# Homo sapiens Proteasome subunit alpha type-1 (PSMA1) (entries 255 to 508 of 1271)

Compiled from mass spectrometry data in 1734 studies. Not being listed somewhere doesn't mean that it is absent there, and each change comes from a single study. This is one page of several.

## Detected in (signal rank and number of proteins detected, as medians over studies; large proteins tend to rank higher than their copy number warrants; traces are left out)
- HAP1 cells | rank 410 of 7000 (12 studies, middle half 290 to 560)
- HFFF-TERT fibroblasts | rank 410 of 6900 (2 studies, 260 to 560)
- fibroblasts (Homo sapiens with human cytomegalovirus) | rank 400 of 6600 (1 study)
- Hs 766T cells | rank 240 of 2400 (2 studies, 220 to 260)
- pluripotent stem cells | rank 370 of 5600 (1 study)
- NCH82 cells | rank 250 of 2600 (1 study)
- endothelial cells | rank 260 of 2700 (2 studies, 150 to 360)
- KG-1 cells | rank 380 of 6000 (1 study)
- RERF-LC-KJ cells | rank 280 of 3300 (1 study)
- fibroblasts (Homo sapiens with Murine respirovirus) | rank 430 of 7300 (1 study)
- cancer cell lines | rank 420 of 6900 (2 studies, 330 to 500)
- LX-2 cells | rank 430 of 7300 (2 studies, 340 to 520)
- tumor | rank 400 of 6200 (1 study)
- HSC-6 cells | rank 280 of 3200 (1 study)
- HFFF-TERT fibroblasts (Homo sapiens with Vaccinia virus) | rank 420 of 6900 (2 studies, 260 to 580)
- DKFZ-BT40 cells | rank 380 of 5600 (1 study)
- brain organoids (Homo sapiens with Oropouche virus) | rank 360 of 5200 (1 study)
- A549-ACE2 cells (Homo sapiens with Severe acute respiratory syndrome-related coronavirus) | rank 380 of 5700 (1 study)
- prostate tumor xenograft | rank 200 of 1500 (1 study)
- SW620 cells | rank 360 of 5000 (6 studies, 170 to 610)
- LS1034 cells | rank 450 of 7900 (1 study)
- HepAD38 cells | rank 330 of 4400 (1 study)
- CD4+CCR6+ T cells | rank 360 of 5000 (1 study)
- SK-N-BE(2) cells | rank 410 of 6600 (2 studies, 320 to 510)
- iPSC-derived podocytes | rank 300 of 3400 (1 study)
- H9 embryonic stem cells | rank 340 of 4600 (1 study)
- monocytes | rank 280 of 2900 (4 studies, 180 to 350)
- 22Rv1 cells | rank 360 of 5100 (9 studies, middle half 280 to 500)
- WaGa cells (Homo sapiens with Merkel cell polyomavirus) | rank 330 of 4200 (1 study)
- liver sinusoidal endothelial cells | rank 420 of 6800 (1 study)
- HFFF2 cells (Homo sapiens with Human betaherpesvirus 5) | rank 420 of 6800 (1 study)
- MM6 cells | rank 400 of 5900 (1 study)
- BT-20 cells | rank 400 of 6000 (2 studies, 220 to 580)
- iPSC-derived cardiomyocyte differentiation culture | rank 340 of 4400 (1 study)
- OE19 cells | rank 290 of 3200 (1 study)
- peripheral blood mononuclear cells | rank 400 of 5900 (5 studies, 210 to 550)
- CD8+ T cell clones | rank 280 of 2800 (1 study)
- A-498 cells | rank 380 of 5300 (2 studies, 360 to 400)
- sperm | rank 260 of 2600 (9 studies, middle half 140 to 350)
- pericytes | rank 420 of 6500 (1 study)
- A549 cells (Homo sapiens with Simian adenovirus Y25 with Severe acute respiratory syndrome coronavirus 2) | rank 410 of 6400 (1 study)
- brainstem organoids | rank 280 of 3000 (1 study)
- colorectal adenoma | rank 370 of 5200 (2 studies, 350 to 390)
- NCI-H23 cells | rank 380 of 5400 (2 studies, 350 to 420)
- LOUCY cells | rank 320 of 3600 (1 study)
- A549-ACE2 cells (Homo sapiens with Severe acute respiratory syndrome coronavirus 2) | rank 390 of 5700 (3 studies, 360 to 610)
- bone marrow mesenchymal stem cells | rank 330 of 4000 (3 studies, 110 to 750)
- intrahepatic cholangiocarcinoma cell lines | rank 270 of 2700 (1 study)
- Huh7 cells | rank 420 of 6500 (14 studies, middle half 270 to 560)
- LN-18 cells | rank 250 of 2300 (1 study)
- SCaBER cells | rank 380 of 5400 (1 study)
- A549 cells (Homo sapiens with Severe acute respiratory syndrome coronavirus 2) | rank 330 of 4100 (4 studies, 180 to 620)
- ABC-1 cells | rank 300 of 3300 (1 study)
- HT-1080 cells | rank 370 of 5000 (5 studies, 200 to 840)
- HEL92.1.7 cells | rank 400 of 5800 (1 study)
- naive B cells | rank 300 of 3300 (2 studies, 180 to 420)
- seminal plasma | rank 150 of 780 (1 study)
- tumor interstitial fluid | rank 250 of 2200 (1 study)
- lung adenocarcinoma cells | rank 400 of 5600 (3 studies, 120 to 420)
- ME-1 cells | rank 400 of 5800 (1 study)
- PEER cells | rank 310 of 3400 (1 study)
- UT-7 cells | rank 410 of 5900 (1 study)
- ACHN cells | rank 310 of 3400 (1 study)
- MCF7 and T47D cells | rank 460 of 7400 (1 study)
- lymph node perfusate | rank 200 of 1500 (1 study)
- U251 cells | rank 390 of 5400 (3 studies, 260 to 410)
- A549-ACE2 cells | rank 400 of 5700 (3 studies, 350 to 620)
- HBEC3-KT cells | rank 360 of 4600 (1 study)
- enteroids | rank 420 of 6300 (1 study)
- AsPC-1 cells | rank 340 of 4000 (3 studies, 280 to 560)
- peripheral blood leukocytes | rank 340 of 4100 (1 study)
- H1944 cells | rank 280 of 2700 (1 study)
- RD cells (Homo sapiens with Enterovirus A71) | rank 270 of 2600 (1 study)
- BT-474 cells | rank 410 of 5800 (4 studies, 220 to 680)
- low-grade serous ovarian carcinoma cell lines | rank 400 of 5500 (1 study)
- OV81.2 cells | rank 460 of 7200 (1 study)
- HaCaT cells | rank 260 of 2300 (10 studies, middle half 200 to 340)
- aortic smooth muscle cells | rank 390 of 5300 (1 study)
- THP-1 cells (Homo sapiens with Mycobacterium marinum) | rank 300 of 3100 (1 study)
- MDA-MB-231 cells | rank 350 of 4100 (40 studies, middle half 260 to 460)
- differentiated neural progenitor cells | rank 420 of 5900 (1 study)
- HPB-ALL cells | rank 310 of 3200 (1 study)
- HEK293 cells | rank 390 of 5300 (54 studies, middle half 310 to 490)
- activated CD4+ T cells | rank 320 of 3400 (1 study)
- astrocytes (Homo sapiens with Human immunodeficiency virus 1 with Severe acute respiratory syndrome coronavirus 2) | rank 400 of 5600 (1 study)
- BE(2)-C cells | rank 400 of 5400 (2 studies, 360 to 440)
- red blood cells | rank 120 of 520 (8 studies, middle half 100 to 180)
- mature monocyte-derived dendritic cells (Homo sapiens with human herpesvirus 2) | rank 340 of 3800 (1 study)
- blood neutrophils | rank 320 of 3500 (10 studies, middle half 270 to 440)
- MCF7 cells | rank 350 of 4200 (37 studies, middle half 290 to 430)
- THP-1 macrophages | rank 340 of 4000 (10 studies, middle half 310 to 390)
- A1847 cells | rank 360 of 4400 (1 study)
- THP-1 cells | rank 360 of 4400 (20 studies, middle half 300 to 490)
- MKL-1 cells (Homo sapiens with Merkel cell polyomavirus) | rank 340 of 3900 (1 study)
- anterior lens capsule | rank 400 of 5500 (1 study)
- iPSC-derived midbrain progenitor cells | rank 450 of 6700 (1 study)
- SNU-C5 cells | rank 490 of 8000 (1 study)
- Flp-In 293 cells | rank 480 of 7700 (1 study)
- T24 cells | rank 360 of 4400 (4 studies, 280 to 400)
- pericytes (Homo sapiens with Human immunodeficiency virus 1 with Severe acute respiratory syndrome coronavirus 2) | rank 440 of 6500 (1 study)
- SNU-C5 cells (Homo sapiens with Escherichia coli) | rank 520 of 9100 (1 study)
- embryonic stem cells | rank 460 of 7100 (6 studies, 260 to 550)
- epithelium overlying fibroblastic foci | rank 280 of 2500 (1 study)
- HEK293T cells (Homo sapiens with Human immunodeficiency virus 2) | rank 160 of 820 (1 study)
- cancer-associated fibroblasts | rank 450 of 6700 (2 studies, 430 to 480)
- Panc-1 cells | rank 340 of 3800 (8 studies, middle half 260 to 460)
- brain microvascular endothelial cells | rank 390 of 4900 (5 studies, 350 to 420)
- Huh7 cells (Homo sapiens with Severe acute respiratory syndrome coronavirus 2) | rank 430 of 5900 (2 studies, 420 to 440)
- upper respiratory tract swabs (Homo sapiens with Severe acute respiratory syndrome coronavirus 2) | rank 190 of 1200 (1 study)
- bone marrow mesenchymal progenitor cells | rank 330 of 3500 (1 study)
- liver metastasis | rank 470 of 7000 (1 study)
- infected red blood cells (Plasmodium falciparum with Homo sapiens) | rank 240 of 1900 (1 study)
- HL-60 cells | rank 380 of 4600 (6 studies, 120 to 720)
- valve interstitial cells | rank 490 of 7600 (1 study)
- BT40 cells | rank 380 of 4600 (1 study)
- SH-SY5Y cells | rank 470 of 7100 (16 studies, middle half 380 to 540)
- gastric cancer cell lines | rank 490 of 7500 (1 study)
- CFPAC-1 cells | rank 260 of 2200 (2 studies, 240 to 280)
- astrocytes (Homo sapiens with Severe acute respiratory syndrome coronavirus 2) | rank 420 of 5600 (1 study)
- HUVEC-CS cells | rank 440 of 5900 (1 study)
- Mast97 cells | rank 530 of 8700 (1 study)
- Huh1 cells | rank 430 of 5900 (2 studies, 270 to 600)
- coronary artery endothelial cells | rank 360 of 3900 (4 studies, 180 to 510)
- epidermis of skin equivalent | rank 340 of 3700 (1 study)
- iPSC-derived astrocytes (Homo sapiens with JC polyomavirus) | rank 500 of 7600 (1 study)
- NCI-H838 cells | rank 320 of 3100 (1 study)
- ARPE-19 cells | rank 460 of 6600 (2 studies, 270 to 650)
- epidermal keratinocytes | rank 310 of 2900 (3 studies, 230 to 530)
- HLE-B3 cells | rank 390 of 4600 (1 study)
- monocyte-derived mature dendritic cells | rank 360 of 3900 (1 study)
- MAST109 cells | rank 540 of 8700 (1 study)
- hepatic progenitor cells | rank 330 of 3400 (1 study)
- HPAC cells | rank 280 of 2400 (3 studies, 220 to 730)
- primary hepatocytes | rank 400 of 4900 (3 studies, 340 to 480)
- A673 cells | rank 440 of 5900 (2 studies, 290 to 600)
- OCI-AML3 cells | rank 380 of 4300 (3 studies, 140 to 390)
- Caco-2 cells (Homo sapiens with Severe acute respiratory syndrome coronavirus 2) | rank 410 of 5100 (4 studies, 340 to 630)
- hTERT-BJ-5ta fibroblasts | rank 280 of 2300 (1 study)
- interventricular septum | rank 430 of 5400 (1 study)
- MOLM-13 cells | rank 400 of 4800 (4 studies, 290 to 470)
- astrocytes | rank 360 of 4000 (3 studies, 320 to 440)
- KM12L4a cells | rank 440 of 5600 (1 study)
- iPSC-derived microglia | rank 400 of 4800 (4 studies, 220 to 610)
- AGS cells | rank 420 of 5300 (3 studies, 420 to 570)
- RPMI-8226 cells | rank 400 of 4900 (3 studies, 270 to 480)
- cartilage chondrocytes | rank 320 of 3100 (1 study)
- metastatic tumor | rank 260 of 2100 (1 study)
- MOLT-16 cells | rank 340 of 3400 (1 study)
- RPTEC/TERT1 cells | rank 340 of 3300 (2 studies, 310 to 360)
- exocrine pancreas | rank 440 of 5800 (2 studies, 240 to 650)
- skin fibroblasts | rank 370 of 3900 (10 studies, middle half 280 to 520)
- intestinal epithelial cell monolayers | rank 440 of 5500 (1 study)
- pericytes (Homo sapiens with Severe acute respiratory syndrome coronavirus 2) | rank 470 of 6500 (1 study)
- DKFZ-BT66 cells | rank 440 of 5700 (1 study)
- KARPAS-45 cells | rank 340 of 3400 (1 study)
- HCT116 cells | rank 420 of 5100 (34 studies, middle half 300 to 540)
- nasal epithelium ALI culture | rank 390 of 4300 (1 study)
- PeTa cells | rank 360 of 3700 (1 study)
- bile | rank 270 of 2000 (2 studies, 230 to 300)
- LNCaP cells | rank 420 of 5000 (8 studies, middle half 260 to 460)
- PLB-985 cells | rank 460 of 5900 (1 study)
- iPSC-derived dopaminergic neurons | rank 560 of 8800 (1 study)
- Caco-2 cells | rank 400 of 4500 (7 studies, 210 to 620)
- fibroblasts | rank 450 of 5700 (6 studies, 290 to 840)
- colorectal cancer organoids | rank 410 of 4600 (4 studies, 120 to 620)
- C-28/I2 cells | rank 370 of 3800 (1 study)
- cervical squamous cell carcinoma cells | rank 480 of 6300 (1 study)
- glioblastoma | rank 350 of 3400 (8 studies, middle half 270 to 530)
- ERα-CALUX cells | rank 420 of 4700 (1 study)
- 2102Ep cells | rank 340 of 3200 (1 study)
- sweat | rank 180 of 920 (2 studies, 180 to 190)
- HSMM-C3 cells | rank 390 of 4100 (1 study)
- dermis | rank 300 of 2500 (2 studies, 250 to 360)
- U2OS cells | rank 420 of 4800 (20 studies, middle half 270 to 520)
- nasal epithelium ALI culture (Homo sapiens with Severe acute respiratory syndrome coronavirus 2) | rank 400 of 4300 (1 study)
- HFF-1 cells (Homo sapiens with Monkeypox virus) | rank 340 of 3000 (1 study)
- monocyte-derived mature dendritic cells (Homo sapiens with Human alphaherpesvirus 1) | rank 380 of 3900 (1 study)
- Ishikawa cells | rank 450 of 5400 (2 studies, 380 to 520)
- glioma stem cells | rank 510 of 7000 (3 studies, 340 to 640)
- colon submucosa/wall | rank 340 of 3000 (1 study)
- platelets | rank 340 of 3100 (7 studies, 250 to 520)
- intestinal organoid monolayers (Homo sapiens with microbial community) | rank 490 of 6300 (1 study)
- Expi293F cells | rank 360 of 3400 (1 study)
- skin dermal-epidermal junction | rank 190 of 920 (1 study)
- monocyte-derived mature dendritic cells (Homo sapiens with Human alphaherpesvirus 2) | rank 390 of 3900 (1 study)
- iPSC-derived astrocytes | rank 510 of 6800 (4 studies, 330 to 610)
- LNCaP-abl cells | rank 270 of 1900 (1 study)
- UPMM2 cells | rank 340 of 3000 (1 study)
- honeycomb cyst airway | rank 370 of 3500 (1 study)
- GP2d cells | rank 490 of 6200 (1 study)
- myoblasts (Homo sapiens with Zika virus) | rank 360 of 3300 (1 study)
- cortical plate | rank 320 of 2600 (1 study)
- RPE1 cells | rank 350 of 3000 (5 studies, 220 to 830)
- dermal microvascular endothelial cells | rank 510 of 6700 (2 studies, 390 to 630)
- induced regulatory T cells | rank 370 of 3500 (1 study)
- embryo | rank 220 of 1200 (1 study)
- lung tumor | rank 430 of 4700 (5 studies, 410 to 690)
- HFF-1 cells (Homo sapiens with Human betaherpesvirus 5) | rank 450 of 5100 (1 study)
- Huh7 xenograft tumor (Homo sapiens with Mus musculus) | rank 420 of 4400 (1 study)
- mesangial cells | rank 520 of 6800 (1 study)
- HFFF-TERT fibroblasts (Homo sapiens with human cytomegalovirus) | rank 480 of 5800 (1 study)
- tumor-associated macrophages | rank 430 of 4700 (2 studies, 400 to 460)
- breast cell lines | rank 310 of 2300 (1 study)
- Calu-3 cells | rank 550 of 7400 (2 studies, 300 to 800)
- bladder cancer cell lines | rank 440 of 4900 (1 study)
- NB4 cells | rank 450 of 4900 (2 studies, 440 to 450)
- MDA-MB-468 cells | rank 480 of 5600 (5 studies, 220 to 560)
- tear fluid | rank 310 of 2400 (7 studies, 180 to 480)
- left atrium | rank 460 of 5300 (1 study)
- oral squamous cell carcinoma tissue | rank 260 of 1700 (1 study)
- kidney tubular epithelial cells | rank 610 of 9200 (1 study)
- thoracic aorta | rank 530 of 6800 (1 study)
- monocytes (Homo sapiens with Zika virus) | rank 340 of 2800 (1 study)
- T47D cells | rank 420 of 4300 (8 studies, middle half 410 to 490)
- H1688 cells | rank 300 of 2200 (1 study)
- pancreatic islets | rank 440 of 4700 (3 studies, 240 to 820)
- SK-HEP-1 cells | rank 390 of 3600 (1 study)
- HMEC-1 cells | rank 370 of 3300 (1 study)
- iPSC-derived neurons | rank 530 of 6800 (6 studies, 320 to 750)
- HFFF2 cells | rank 530 of 6700 (1 study)
- umbilical vein endothelial cells | rank 420 of 4100 (6 studies, 330 to 520)
- bone marrow leukemic blasts | rank 300 of 2200 (1 study)
- iPSC-derived cortical neurons | rank 480 of 5500 (2 studies, 420 to 540)
- SKM-1 cells | rank 500 of 6000 (1 study)
- cortical organoids | rank 450 of 4800 (5 studies, 380 to 750)
- CCRF-CEM cells | rank 390 of 3600 (1 study)
- jejunal enteroids | rank 540 of 6700 (1 study)
- epidermis | rank 300 of 2100 (4 studies, 200 to 520)
- iPS cells | rank 380 of 3400 (5 studies, 330 to 460)
- mature monocyte-derived dendritic cells (Homo sapiens with human herpesvirus 1) | rank 400 of 3800 (1 study)
- colon organoids | rank 380 of 3300 (3 studies, 96 to 410)
- alveoli | rank 250 of 1400 (1 study)
- RS4;11 cells | rank 500 of 5800 (1 study)
- synovial fibroblasts | rank 420 of 4100 (2 studies, 240 to 600)
- Hs68 cells | rank 220 of 1200 (1 study)
- iPSC-derived retinal pigment epithelium | rank 570 of 7600 (1 study)
- NT2-D1 cells | rank 460 of 4800 (1 study)
- pancreatic stroma | rank 300 of 2000 (1 study)
- vertebral bone marrow | rank 180 of 760 (1 study)
- WPMY-1 cells | rank 370 of 3100 (1 study)
- monocyte-derived macrophages | rank 420 of 3900 (10 studies, middle half 370 to 460)
- SUM159PT cells | rank 500 of 5600 (5 studies, 280 to 810)
- luminal progenitor cells | rank 510 of 5800 (1 study)
- lymphoblastoid cells | rank 400 of 3600 (2 studies, 350 to 460)
- SET-2 cells | rank 520 of 5900 (1 study)
- placenta barrier model | rank 560 of 7000 (1 study)
- iPSC-derived neuronal cells | rank 590 of 7600 (1 study)
- coronary artery smooth muscle cells | rank 410 of 3600 (2 studies, 300 to 510)
- iPSC-derived cardiac cells | rank 560 of 6800 (1 study)
- BJ fibroblasts | rank 340 of 2500 (1 study)
- SK-N-BE(2)-C cells | rank 470 of 4700 (1 study)
- CaOV3 cells | rank 480 of 5000 (1 study)
- OMM2.3 cells | rank 390 of 3300 (1 study)
- thymus | rank 380 of 3100 (1 study)